## Putative hemin transport system permease protein HrtB (SAOUHSC_00285) in Staphylococcus aureus

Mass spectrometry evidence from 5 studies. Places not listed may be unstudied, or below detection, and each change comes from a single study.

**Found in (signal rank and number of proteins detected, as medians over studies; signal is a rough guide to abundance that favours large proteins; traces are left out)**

cultured cells [#970 of 1500 (2 studies, 850 to 1100)]

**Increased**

A549 cell infection environment vs TSB medium, in ciprofloxacin-resistant Staphylococcus aureus (strain NCTC 8325 background): 1.7-fold (n=3)

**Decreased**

monensin-resistant mutant 1 vs susceptible parent strain, in Staphylococcus aureus USA300 JE2 strains grown in Mueller-Hinton broth: 1.4-fold (n=2)
monensin-resistant mutant 2 vs susceptible parent strain, in Staphylococcus aureus USA300 JE2 strains grown in Mueller-Hinton broth: 5.1-fold (n=2)
monensin-resistant mutant 3 vs susceptible parent strain, in Staphylococcus aureus USA300 JE2 strains grown in Mueller-Hinton broth: 2.1-fold (n=2)
monensin-resistant mutant 4 vs susceptible parent strain, in Staphylococcus aureus USA300 JE2 strains grown in Mueller-Hinton broth: 6-fold (n=2)
3.13 µM I16 vs DMSO, stationary phase, in Staphylococcus aureus NCTC 8325 cultures in stationary growth phase: quantified only in DMSO stationary (n=3)